# OYE3 (NADPH dehydrogenase 3) in Saccharomyces cerevisiae

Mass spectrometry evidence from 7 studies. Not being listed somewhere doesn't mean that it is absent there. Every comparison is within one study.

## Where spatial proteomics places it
cytosol [yeast cells]

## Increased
nitrogen limitation (C/N 30) vs carbon limitation — Saccharomyces cerevisiae chemostat cultures at dilution rate 0.2 per hour — 1.6× (n=2)
prior heat shock vs no heat shock, 1 h glucose starvation — haploid Saccharomyces cerevisiae cells grown in SCD medium — 6.9× (n=4)
prior heat shock vs no heat shock, 20 h glucose starvation — haploid Saccharomyces cerevisiae cells grown in SCD medium — 3.9× (n=4)
prior heat shock vs no heat shock, 1 h glucose starvation with antimycin A — haploid Saccharomyces cerevisiae cells grown in SCD medium — 3.6× (n=4)
prior heat shock vs no heat shock, 20 h glucose starvation with antimycin A — haploid Saccharomyces cerevisiae cells grown in SCD medium — 3.1× (n=4)

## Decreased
two-compartment scale-down system with glucose gradients vs single well-mixed chemostat — glucose-limited chemostat cultures of Saccharomyces cerevisiae CEN.PK113-7D — 2.5× (n=18)
2 h recovery vs YPE growth, wild type — Saccharomyces cerevisiae cells — 2× (n=3)
oleate vs glucose as carbon source — whole cells of Saccharomyces cerevisiae strain BY4741 — 4.4× (n=4)